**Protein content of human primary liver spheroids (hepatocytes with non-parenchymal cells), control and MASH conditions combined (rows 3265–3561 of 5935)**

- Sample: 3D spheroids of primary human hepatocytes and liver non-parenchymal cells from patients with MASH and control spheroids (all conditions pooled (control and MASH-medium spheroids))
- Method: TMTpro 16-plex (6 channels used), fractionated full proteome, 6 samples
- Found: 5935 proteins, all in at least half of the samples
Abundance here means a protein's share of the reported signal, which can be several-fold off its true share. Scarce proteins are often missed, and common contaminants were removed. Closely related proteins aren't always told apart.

3265. TVP23B/TVP23C, Golgi apparatus membrane protein TVP23 homolog B [Q9NYZ1] | 24 ppm
3266. RNF185, E3 ubiquitin-protein ligase RNF185 [Q96GF1] | 24 ppm
3267. MRPL18, Large ribosomal subunit protein uL18m [Q9H0U6] | 24 ppm
3268. ASH2L, Set1/Ash2 histone methyltransferase complex subunit ASH2 [Q9UBL3] | 24 ppm
3269. ILKAP, Integrin-linked kinase-associated serine/threonine phosphatase 2C [Q9H0C8] | 24 ppm
3270. MOCS2, Molybdopterin synthase sulfur carrier subunit [O96033] | 24 ppm
3271. CSRP2, Cysteine and glycine-rich protein 2 [Q16527] | 24 ppm
3272. MARK2, Serine/threonine-protein kinase MARK2 [Q7KZI7] | 24 ppm
3273. FAM210A, Protein FAM210A [Q96ND0] | 24 ppm
3274. SPECC1L, Cytospin-A [Q69YQ0] | 24 ppm
3275. TRIP10, Cdc42-interacting protein 4 [Q15642] | 24 ppm
3276. CRKL, Crk-like protein [P46109] | 24 ppm
3277. RAP2B, Ras-related protein Rap-2b [P61225] | 24 ppm
3278. MYO9B, Unconventional myosin-IXb [Q13459] | 24 ppm
3279. RBM27, RNA-binding protein 27 [Q9P2N5] | 24 ppm
3280. PFN2, Profilin-2 [P35080] | 24 ppm
3281. POLR2C, DNA-directed RNA polymerase II subunit RPB3 [P19387] | 24 ppm
3282. EMC10, ER membrane protein complex subunit 10 [Q5UCC4] | 24 ppm
3283. GDF15, Growth/differentiation factor 15 [Q99988] | 24 ppm
3284. NUDT4B/NUDT4, Diphosphoinositol polyphosphate phosphohydrolase NUDT4B [A0A024RBG1] | 24 ppm
3285. RIOX1, Ribosomal oxygenase 1 [Q9H6W3] | 24 ppm
3286. SLC35A3, UDP-N-acetylglucosamine transporter [Q9Y2D2] | 24 ppm
3287. CCPG1, Cell cycle progression protein 1 [Q9ULG6] | 24 ppm
3288. EIF4E2, Eukaryotic translation initiation factor 4E type 2 [O60573] | 24 ppm
3289. FLAD1, FAD synthase [Q8NFF5] | 24 ppm
3290. LSM2, U6 snRNA-associated Sm-like protein LSm2 [Q9Y333] | 24 ppm
3291. LAMB2, Laminin subunit beta-2 [P55268] | 24 ppm
3292. BRCC3, Lys-63-specific deubiquitinase BRCC36 [P46736] | 24 ppm
3293. TMLHE, Trimethyllysine dioxygenase, mitochondrial [Q9NVH6] | 24 ppm
3294. ANXA9, Annexin A9 [O76027] | 23 ppm
3295. TUBB3, Tubulin beta-3 chain [Q13509] | 23 ppm
3296. MPZL1, Myelin protein zero-like protein 1 [O95297] | 23 ppm
3297. RDH5, Retinol dehydrogenase 5 [Q92781] | 23 ppm
3298. CRELD2, Protein disulfide isomerase CRELD2 [Q6UXH1] | 23 ppm
3299. MFAP1, Microfibrillar-associated protein 1 [P55081] | 23 ppm
3300. NUP35, Nucleoporin NUP35 [Q8NFH5] | 23 ppm
3301. POFUT2, GDP-fucose protein O-fucosyltransferase 2 [Q9Y2G5] | 23 ppm
3302. ZC3H7B, Zinc finger CCCH domain-containing protein 7B [Q9UGR2] | 23 ppm
3303. RBMXL1, RNA binding motif protein, X-linked-like-1 [Q96E39] | 23 ppm
3304. DERL2, Derlin-2 [Q9GZP9] | 23 ppm
3305. ZCCHC3, Zinc finger CCHC domain-containing protein 3 [Q9NUD5] | 23 ppm
3306. CHN2, Beta-chimaerin [P52757] | 23 ppm
3307. PTMA, Prothymosin alpha [P06454] | 23 ppm
3308. UGT3A1, UDP-glucuronosyltransferase 3A1 [Q6NUS8] | 23 ppm
3309. IQSEC1, IQ motif and SEC7 domain-containing protein 1 [Q6DN90] | 23 ppm
3310. SNRNP40, U5 small nuclear ribonucleoprotein 40 kDa protein [Q96DI7] | 23 ppm
3311. RAB33B, Ras-related protein Rab-33B [Q9H082] | 23 ppm
3312. SAE1, SUMO-activating enzyme subunit 1 [Q9UBE0] | 23 ppm
3313. ABHD15, Protein ABHD15 [Q6UXT9] | 23 ppm
3314. PEX5, Peroxisomal targeting signal 1 receptor [P50542] | 23 ppm
3315. ARFGAP1, ADP-ribosylation factor GTPase-activating protein 1 [Q8N6T3] | 23 ppm
3316. PZP, Pregnancy zone protein [P20742] | 23 ppm
3317. PREPL, Prolyl endopeptidase-like [Q4J6C6] | 23 ppm
3318. REXO2, Oligoribonuclease, mitochondrial [Q9Y3B8] | 23 ppm
3319. SHPK, Sedoheptulokinase [Q9UHJ6] | 23 ppm
3320. SNRPA1, U2 small nuclear ribonucleoprotein A' [P09661] | 23 ppm
3321. EPDR1, Mammalian ependymin-related protein 1 [Q9UM22] | 23 ppm
3322. ZC3H14, Zinc finger CCCH domain-containing protein 14 [Q6PJT7] | 23 ppm
3323. TMF1, TATA element modulatory factor [P82094] | 23 ppm
3324. OMA1, Metalloendopeptidase OMA1, mitochondrial [Q96E52] | 23 ppm
3325. VPS25, Vacuolar protein-sorting-associated protein 25 [Q9BRG1] | 23 ppm
3326. SMARCA2, SWI/SNF-related matrix-associated actin-dependent regulator of chromatin subfamily A member 2 [P51531] | 23 ppm
3327. DEPTOR, DEP domain-containing mTOR-interacting protein [Q8TB45] | 23 ppm
3328. LAMTOR5, Ragulator complex protein LAMTOR5 [O43504] | 23 ppm
3329. WTAP, Pre-mRNA-splicing regulator WTAP [Q15007] | 23 ppm
3330. PRP4K, Serine/threonine-protein kinase PRP4 homolog [Q13523] | 23 ppm
3331. CENPV, Centromere protein V [Q7Z7K6] | 23 ppm
3332. TRIQK, Triple QxxK/R motif-containing protein [Q629K1] | 23 ppm
3333. AKT2, RAC-beta serine/threonine-protein kinase [P31751] | 23 ppm
3334. PIK3C2A, Phosphatidylinositol 4-phosphate 3-kinase C2 domain-containing subunit alpha [O00443] | 23 ppm
3335. STX17, Syntaxin-17 [P56962] | 23 ppm
3336. KCTD12, BTB/POZ domain-containing protein KCTD12 [Q96CX2] | 23 ppm
3337. MROH1, Maestro heat-like repeat-containing protein family member 1 [Q8NDA8] | 23 ppm
3338. CASKIN2, Caskin-2 [Q8WXE0] | 23 ppm
3339. TOMM22, Mitochondrial import receptor subunit TOM22 homolog [Q9NS69] | 23 ppm
3340. SORL1, Sortilin-related receptor [Q92673] | 23 ppm
3341. EML3, Echinoderm microtubule-associated protein-like 3 [Q32P44] | 23 ppm
3342. MUL1, Mitochondrial ubiquitin ligase activator of NFKB 1 [Q969V5] | 23 ppm
3343. LPA, Apolipoprotein(a) [P08519] | 22 ppm
3344. PIGT, GPI-anchor transamidase component PIGT [Q969N2] | 22 ppm
3345. AFM, Afamin [P43652] | 22 ppm
3346. F12, Coagulation factor XII [P00748] | 22 ppm
3347. SLPI, Antileukoproteinase [P03973] | 22 ppm
3348. TUBA8, Tubulin alpha-8 chain [Q9NY65] | 22 ppm
3349. ANG, Angiogenin [P03950] | 22 ppm
3350. NDUFB7, NADH dehydrogenase [ubiquinone] 1 beta subcomplex subunit 7 [P17568] | 22 ppm
3351. MAP4K4, Mitogen-activated protein kinase kinase kinase kinase 4 [O95819] | 22 ppm
3352. IRF6, Interferon regulatory factor 6 [O14896] | 22 ppm
3353. COQ7, NADPH-dependent 3-demethoxyubiquinone 3-hydroxylase, mitochondrial [Q99807] | 22 ppm
3354. OXNAD1, Oxidoreductase NAD-binding domain-containing protein 1 [Q96HP4] | 22 ppm
3355. IRS2, Insulin receptor substrate 2 [Q9Y4H2] | 22 ppm
3356. NUDT3, Diphosphoinositol polyphosphate phosphohydrolase 1 [O95989] | 22 ppm
3357. LPIN3, Phosphatidate phosphatase LPIN3 [Q9BQK8] | 22 ppm
3358. HOOK2, Protein Hook homolog 2 [Q96ED9] | 22 ppm
3359. PEAK1, Inactive tyrosine-protein kinase PEAK1 [Q9H792] | 22 ppm
3360. CRISPLD2, Cysteine-rich secretory protein LCCL domain-containing 2 [Q9H0B8] | 22 ppm
3361. CORO7, Coronin-7 [P57737] | 22 ppm
3362. RARS2, Probable arginine--tRNA ligase, mitochondrial [Q5T160] | 22 ppm
3363. STEAP4, Metalloreductase STEAP4 [Q687X5] | 22 ppm
3364. KHDC4, KH homology domain-containing protein 4 [Q7Z7F0] | 22 ppm
3365. TCOF1, Treacle protein [Q13428] | 22 ppm
3366. TP53BP1, TP53-binding protein 1 [Q12888] | 22 ppm
3367. COPZ2, Coatomer subunit zeta-2 [Q9P299] | 22 ppm
3368. TMEM160, Transmembrane protein 160 [Q9NX00] | 22 ppm
3369. LRRC40, Leucine-rich repeat-containing protein 40 [Q9H9A6] | 22 ppm
3370. CAMSAP3, Calmodulin-regulated spectrin-associated protein 3 [Q9P1Y5] | 22 ppm
3371. SIRT3, NAD-dependent protein deacetylase sirtuin-3, mitochondrial [Q9NTG7] | 22 ppm
3372. AGMO, Alkylglycerol monooxygenase [Q6ZNB7] | 22 ppm
3373. SFXN4, Sideroflexin-4 [Q6P4A7] | 22 ppm
3374. TSPAN9, Tetraspanin-9 [O75954] | 22 ppm
3375. TMEM41A, Transmembrane protein 41A [Q96HV5] | 22 ppm
3376. EFL1, Elongation factor-like GTPase 1 [Q7Z2Z2] | 22 ppm
3377. COPG2, Coatomer subunit gamma-2 [Q9UBF2] | 22 ppm
3378. BIRC6, Dual E2 ubiquitin-conjugating enzyme/E3 ubiquitin-protein ligase BIRC6 [Q9NR09] | 22 ppm
3379. SCAMP1, Secretory carrier-associated membrane protein 1 [O15126] | 22 ppm
3380. PHLDB1, Pleckstrin homology-like domain family B member 1 [Q86UU1] | 22 ppm
3381. GET4, Golgi to ER traffic protein 4 homolog [Q7L5D6] | 22 ppm
3382. CRLF1, Cytokine receptor-like factor 1 [O75462] | 22 ppm
3383. MTHFD1L, Monofunctional C1-tetrahydrofolate synthase, mitochondrial [Q6UB35] | 22 ppm
3384. HNF4A, Hepatocyte nuclear factor 4-alpha [P41235] | 22 ppm
3385. SERF2, Small EDRK-rich factor 2 [P84101] | 22 ppm
3386. RPRD1B, Regulation of nuclear pre-mRNA domain-containing protein 1B [Q9NQG5] | 22 ppm
3387. TOMM40L, Mitochondrial import receptor subunit TOM40B [Q969M1] | 22 ppm
3388. TMED3, Transmembrane emp24 domain-containing protein 3 [Q9Y3Q3] | 22 ppm
3389. STRN3, Striatin-3 [Q13033] | 22 ppm
3390. MYCBP, c-Myc-binding protein [Q99417] | 22 ppm
3391. KIF1B, Kinesin-like protein KIF1B [O60333] | 22 ppm
3392. LMF1, Lipase maturation factor 1 [Q96S06] | 22 ppm
3393. ARL3, ADP-ribosylation factor-like protein 3 [P36405] | 22 ppm
3394. MANBA, Beta-mannosidase [O00462] | 22 ppm
3395. RABGAP1, Rab GTPase-activating protein 1 [Q9Y3P9] | 21 ppm
3396. LDAH, Lipid droplet-associated hydrolase [Q9H6V9] | 21 ppm
3397. TNS2, Tensin-2 [Q63HR2] | 21 ppm
3398. AGPAT5, 1-acyl-sn-glycerol-3-phosphate acyltransferase epsilon [Q9NUQ2] | 21 ppm
3399. C19orf25, UPF0449 protein C19orf25 [Q9UFG5] | 21 ppm
3400. NEK7, Serine/threonine-protein kinase Nek7 [Q8TDX7] | 21 ppm
3401. VPS33A, Vacuolar protein sorting-associated protein 33A [Q96AX1] | 21 ppm
3402. PDPR, Pyruvate dehydrogenase phosphatase regulatory subunit, mitochondrial [Q8NCN5] | 21 ppm
3403. MAN1A2, Mannosyl-oligosaccharide 1,2-alpha-mannosidase IB [O60476] | 21 ppm
3404. SPG21, Maspardin [Q9NZD8] | 21 ppm
3405. ATP9A, Probable phospholipid-transporting ATPase IIA [O75110] | 21 ppm
3406. SP140L, Nuclear body protein SP140-like protein [Q9H930] | 21 ppm
3407. STK10, Serine/threonine-protein kinase 10 [O94804] | 21 ppm
3408. SNRPD1, Small nuclear ribonucleoprotein Sm D1 [P62314] | 21 ppm
3409. NDUFA2, NADH dehydrogenase [ubiquinone] 1 alpha subcomplex subunit 2 [O43678] | 21 ppm
3410. DNAJB6, DnaJ homolog subfamily B member 6 [O75190] | 21 ppm
3411. DHX36, ATP-dependent DNA/RNA helicase DHX36 [Q9H2U1] | 21 ppm
3412. PPIC, Peptidyl-prolyl cis-trans isomerase C [P45877] | 21 ppm
3413. SDF2, Stromal cell-derived factor 2 [Q99470] | 21 ppm
3414. COL2A1, Collagen alpha-1(II) chain [P02458] | 21 ppm
3415. HERC1, Probable E3 ubiquitin-protein ligase HERC1 [Q15751] | 21 ppm
3416. ELAC2, Zinc phosphodiesterase ELAC protein 2 [Q9BQ52] | 21 ppm
3417. DYNLRB1/DYNLRB2, Dynein light chain roadblock-type 1 [Q9NP97] | 21 ppm
3418. FEN1, Flap endonuclease 1 [P39748] | 21 ppm
3419. SLC35A4, SLC35A4 upstream open reading frame protein [L0R6Q1] | 21 ppm
3420. GNL1, Guanine nucleotide-binding protein-like 1 [P36915] | 21 ppm
3421. ARMCX3, Armadillo repeat-containing X-linked protein 3 [Q9UH62] | 21 ppm
3422. JPT1, Jupiter microtubule associated homolog 1 [Q9UK76] | 21 ppm
3423. DDX41, Probable ATP-dependent RNA helicase DDX41 [Q9UJV9] | 21 ppm
3424. KPNA4, Importin subunit alpha-3 [O00629] | 21 ppm
3425. CLEC16A, Protein CLEC16A [Q2KHT3] | 21 ppm
3426. PSMB10, Proteasome subunit beta type-10 [P40306] | 21 ppm
3427. CYP7B1, Cytochrome P450 7B1 [O75881] | 21 ppm
3428. ZNFX1, NFX1-type zinc finger-containing protein 1 [Q9P2E3] | 21 ppm
3429. VPS11, Vacuolar protein sorting-associated protein 11 homolog [Q9H270] | 21 ppm
3430. EPM2A, Laforin [O95278] | 21 ppm
3431. ENDOG, Endonuclease G, mitochondrial [Q14249] | 21 ppm
3432. PEX12, Peroxisome assembly protein 12 [O00623] | 21 ppm
3433. PPP1R2/PPP1R2B, Protein phosphatase inhibitor 2 [P41236] | 21 ppm
3434. PLRG1, Pleiotropic regulator 1 [O43660] | 21 ppm
3435. DLGAP4, Disks large-associated protein 4 [Q9Y2H0] | 21 ppm
3436. CALML4, Calmodulin-like protein 4 [Q96GE6] | 21 ppm
3437. ALG11, GDP-Man:Man(3)GlcNAc(2)-PP-Dol alpha-1,2-mannosyltransferase [Q2TAA5] | 21 ppm
3438. UBE3C, Ubiquitin-protein ligase E3C [Q15386] | 21 ppm
3439. SNF8, Vacuolar-sorting protein SNF8 [Q96H20] | 21 ppm
3440. ATXN10, Ataxin-10 [Q9UBB4] | 21 ppm
3441. FAM83G, Protein FAM83G [A6ND36] | 21 ppm
3442. AP2S1, AP-2 complex subunit sigma [P53680] | 21 ppm
3443. PURB, Transcriptional regulator protein Pur-beta [Q96QR8] | 21 ppm
3444. MIOS, GATOR2 complex protein MIOS [Q9NXC5] | 21 ppm
3445. POGLUT3, Protein O-glucosyltransferase 3 [Q7Z4H8] | 21 ppm
3446. PPM1L, Protein phosphatase 1L [Q5SGD2] | 21 ppm
3447. CEPT1, Choline/ethanolaminephosphotransferase 1 [Q9Y6K0] | 21 ppm
3448. PDK1, [Pyruvate dehydrogenase (acetyl-transferring)] kinase isozyme 1, mitochondrial [Q15118] | 21 ppm
3449. JAK1, Tyrosine-protein kinase JAK1 [P23458] | 21 ppm
3450. THOC5, THO complex subunit 5 [Q13769] | 21 ppm
3451. OAS2, 2'-5'-oligoadenylate synthase 2 [P29728] | 21 ppm
3452. ITCH, E3 ubiquitin-protein ligase Itchy homolog [Q96J02] | 20 ppm
3453. TRAPPC11, Trafficking protein particle complex subunit 11 [Q7Z392] | 20 ppm
3454. NUB1, NEDD8 ultimate buster 1 [Q9Y5A7] | 20 ppm
3455. MAP7D1, MAP7 domain-containing protein 1 [Q3KQU3] | 20 ppm
3456. NFKBIB, NF-kappa-B inhibitor beta [Q15653] | 20 ppm
3457. VPS26B, Vacuolar protein sorting-associated protein 26B [Q4G0F5] | 20 ppm
3458. MRPS18B, Small ribosomal subunit protein mS40 [Q9Y676] | 20 ppm
3459. APBA1, Amyloid-beta A4 precursor protein-binding family A member 1 [Q02410] | 20 ppm
3460. CDK12, Cyclin-dependent kinase 12 [Q9NYV4] | 20 ppm
3461. COG1, Conserved oligomeric Golgi complex subunit 1 [Q8WTW3] | 20 ppm
3462. UBAP2L, Ubiquitin-associated protein 2-like [Q14157] | 20 ppm
3463. PIN4, Peptidyl-prolyl cis-trans isomerase NIMA-interacting 4 [Q9Y237] | 20 ppm
3464. PWP2, Periodic tryptophan protein 2 homolog [Q15269] | 20 ppm
3465. CDKN2AIP, CDKN2A-interacting protein [Q9NXV6] | 20 ppm
3466. CFAP20, Cilia- and flagella-associated protein 20 [Q9Y6A4] | 20 ppm
3467. NMI, N-myc-interactor [Q13287] | 20 ppm
3468. ACP1, Low molecular weight phosphotyrosine protein phosphatase [P24666] | 20 ppm
3469. PACSIN3, Protein kinase C and casein kinase substrate in neurons protein 3 [Q9UKS6] | 20 ppm
3470. HMGCR, 3-hydroxy-3-methylglutaryl-coenzyme A reductase [P04035] | 20 ppm
3471. NMT2, Glycylpeptide N-tetradecanoyltransferase 2 [O60551] | 20 ppm
3472. ENG, Endoglin [P17813] | 20 ppm
3473. SLC26A1, Sulfate anion transporter 1 [Q9H2B4] | 20 ppm
3474. GET3, ATPase GET3 [O43681] | 20 ppm
3475. KHDRBS3, KH domain-containing, RNA-binding, signal transduction-associated protein 3 [O75525] | 20 ppm
3476. SLC17A5, Sialin [Q9NRA2] | 20 ppm
3477. SRP14, Signal recognition particle 14 kDa protein [P37108] | 20 ppm
3478. HECTD3, E3 ubiquitin-protein ligase HECTD3 [Q5T447] | 20 ppm
3479. RINT1, RAD50-interacting protein 1 [Q6NUQ1] | 20 ppm
3480. RAP2C, Ras-related protein Rap-2c [Q9Y3L5] | 20 ppm
3481. SNAPIN, SNARE-associated protein Snapin [O95295] | 20 ppm
3482. LSM4, U6 snRNA-associated Sm-like protein LSm4 [Q9Y4Z0] | 20 ppm
3483. NEURL4, Neuralized-like protein 4 [Q96JN8] | 20 ppm
3484. RBM17, Splicing factor 45 [Q96I25] | 20 ppm
3485. NUDCD3, NudC domain-containing protein 3 [Q8IVD9] | 20 ppm
3486. TUBB6, Tubulin beta-6 chain [Q9BUF5] | 20 ppm
3487. CUL7, Cullin-7 [Q14999] | 20 ppm
3488. DOCK5, Dedicator of cytokinesis protein 5 [Q9H7D0] | 20 ppm
3489. NUP50, Nuclear pore complex protein Nup50 [Q9UKX7] | 20 ppm
3490. SMIM7, Small integral membrane protein 7 [Q9BQ49] | 20 ppm
3491. ERBIN, Erbin [Q96RT1] | 20 ppm
3492. ARMC1, Armadillo repeat-containing protein 1 [Q9NVT9] | 20 ppm
3493. GNA11/GNA14, Guanine nucleotide-binding protein subunit alpha-11 [P29992] | 20 ppm
3494. MRPS10, Small ribosomal subunit protein uS10m [P82664] | 20 ppm
3495. CCL20, C-C motif chemokine 20 [P78556] | 20 ppm
3496. LRSAM1, E3 ubiquitin-protein ligase LRSAM1 [Q6UWE0] | 20 ppm
3497. MTR, Methionine synthase [Q99707] | 20 ppm
3498. EMC8, ER membrane protein complex subunit 8 [O43402] | 20 ppm
3499. SACS, Sacsin [Q9NZJ4] | 20 ppm
3500. IER3IP1, Immediate early response 3-interacting protein 1 [Q9Y5U9] | 20 ppm
3501. BLOC1S1, Biogenesis of lysosome-related organelles complex 1 subunit 1 [P78537] | 20 ppm
3502. SRSF11, Serine/arginine-rich splicing factor 11 [Q05519] | 20 ppm
3503. BICD2, Protein bicaudal D homolog 2 [Q8TD16] | 20 ppm
3504. FLVCR2, Choline/ethanolamine transporter FLVCR2 [Q9UPI3] | 20 ppm
3505. ELP2, Elongator complex protein 2 [Q6IA86] | 20 ppm
3506. BLTP3B, Bridge-like lipid transfer protein family member 3B [A0JNW5] | 20 ppm
3507. SEPTIN6, Septin-6 [Q14141] | 20 ppm
3508. HSCB, Iron-sulfur cluster co-chaperone protein HscB [Q8IWL3] | 20 ppm
3509. STAMBP, STAM-binding protein [O95630] | 20 ppm
3510. APPL2, DCC-interacting protein 13-beta [Q8NEU8] | 20 ppm
3511. SHFL, Shiftless antiviral inhibitor of ribosomal frameshifting protein [Q9NUL5] | 19 ppm
3512. HYPK, Huntingtin-interacting protein K [Q9NX55] | 19 ppm
3513. IREB2, Iron-responsive element-binding protein 2 [P48200] | 19 ppm
3514. OSBPL2, Oxysterol-binding protein-related protein 2 [Q9H1P3] | 19 ppm
3515. GATC, Glutamyl-tRNA(Gln) amidotransferase subunit C, mitochondrial [O43716] | 19 ppm
3516. ALG3, Dol-P-Man:Man(5)GlcNAc(2)-PP-Dol alpha-1,3-mannosyltransferase [Q92685] | 19 ppm
3517. IKBKB, Inhibitor of nuclear factor kappa-B kinase subunit beta [O14920] | 19 ppm
3518. PAFAH2, Platelet-activating factor acetylhydrolase 2, cytoplasmic [Q99487] | 19 ppm
3519. FAM8A1, Protein FAM8A1 [Q9UBU6] | 19 ppm
3520. NUBPL, Iron-sulfur cluster transfer protein NUBPL [Q8TB37] | 19 ppm
3521. TUBA1A, Tubulin alpha-1A chain [Q71U36] | 19 ppm
3522. SERPINB9, Serpin B9 [P50453] | 19 ppm
3523. RRP36, Ribosomal RNA processing protein 36 homolog [Q96EU6] | 19 ppm
3524. SETD3, Actin-histidine N-methyltransferase [Q86TU7] | 19 ppm
3525. VIPAS39, Spermatogenesis-defective protein 39 homolog [Q9H9C1] | 19 ppm
3526. RBP1, Retinol-binding protein 1 [P09455] | 19 ppm
3527. MRPS23, Small ribosomal subunit protein mS23 [Q9Y3D9] | 19 ppm
3528. HCFC1, Host cell factor 1 [P51610] | 19 ppm
3529. SH2D4A, SH2 domain-containing protein 4A [Q9H788] | 19 ppm
3530. CALCOCO2, Calcium-binding and coiled-coil domain-containing protein 2 [Q13137] | 19 ppm
3531. TNRC18, Trinucleotide repeat-containing gene 18 protein [O15417] | 19 ppm
3532. IPO4, Importin-4 [Q8TEX9] | 19 ppm
3533. GNAI1, Guanine nucleotide-binding protein G(i) subunit alpha-1 [P63096] | 19 ppm
3534. MTX3, Metaxin-3 [Q5HYI7] | 19 ppm
3535. UBL4A, Ubiquitin-like protein 4A [P11441] | 19 ppm
3536. FHIT, Bis(5'-adenosyl)-triphosphatase [P49789] | 19 ppm
3537. CBFB, Core-binding factor subunit beta [Q13951] | 19 ppm
3538. AP1S1, AP-1 complex subunit sigma-1A [P61966] | 19 ppm
3539. VPS45, Vacuolar protein sorting-associated protein 45 [Q9NRW7] | 19 ppm
3540. PIGS, GPI-anchor transamidase component PIGS [Q96S52] | 19 ppm
3541. PPIP5K2, Inositol hexakisphosphate and diphosphoinositol-pentakisphosphate kinase 2 [O43314] | 19 ppm
3542. HSPA14, Heat shock 70 kDa protein 14 [Q0VDF9] | 19 ppm
3543. HCLS1, Hematopoietic lineage cell-specific protein [P14317] | 19 ppm
3544. MLST8, Target of rapamycin complex subunit LST8 [Q9BVC4] | 19 ppm
3545. NUBP2, Cytosolic Fe-S cluster assembly factor NUBP2 [Q9Y5Y2] | 19 ppm
3546. UXS1, UDP-glucuronic acid decarboxylase 1 [Q8NBZ7] | 19 ppm
3547. MRPS11, Small ribosomal subunit protein uS11m [P82912] | 19 ppm
3548. ARHGAP24, Rho GTPase-activating protein 24 [Q8N264] | 19 ppm
3549. B3GNT9, UDP-GlcNAc:betaGal beta-1,3-N-acetylglucosaminyltransferase 9 [Q6UX72] | 19 ppm
3550. HMOX1, Heme oxygenase 1 [P09601] | 19 ppm
3551. CEP170B, Centrosomal protein of 170 kDa protein B [Q9Y4F5] | 19 ppm
3552. CYP4F12, Cytochrome P450 4F12 [Q9HCS2] | 19 ppm
3553. TACC1, Transforming acidic coiled-coil-containing protein 1 [O75410] | 19 ppm
3554. BMP2K, BMP-2-inducible protein kinase [Q9NSY1] | 19 ppm
3555. ARHGEF5, Rho guanine nucleotide exchange factor 5 [Q12774] | 19 ppm
3556. MRPL49, Large ribosomal subunit protein mL49 [Q13405] | 19 ppm
3557. POLR2E, DNA-directed RNA polymerases I, II, and III subunit RPABC1 [P19388] | 19 ppm
3558. SULF2, Extracellular sulfatase Sulf-2 [Q8IWU5] | 19 ppm
3559. CAV2, Caveolin-2 [P51636] | 19 ppm
3560. PDP1, [Pyruvate dehydrogenase [acetyl-transferring]]-phosphatase 1, mitochondrial [Q9P0J1] | 19 ppm
3561. NEDD8, Ubiquitin-like protein NEDD8 [Q15843] | 19 ppm